# Chlorocebus sabaeus Four and a half LIM domains 2 (FHL2)

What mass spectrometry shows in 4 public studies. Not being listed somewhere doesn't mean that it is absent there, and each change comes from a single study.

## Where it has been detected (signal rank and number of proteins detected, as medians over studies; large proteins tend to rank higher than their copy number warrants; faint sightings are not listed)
* Vero E6 cells (Chlorocebus sabaeus with Severe acute respiratory syndrome coronavirus 2) | no. 470 of 4400 (3 studies, 140 to 2700)
* Vero E6 cells | no. 520 of 5100 (2 studies, 170 to 870)
* COS-7 cells | no. 1200 of 7900 (1 study)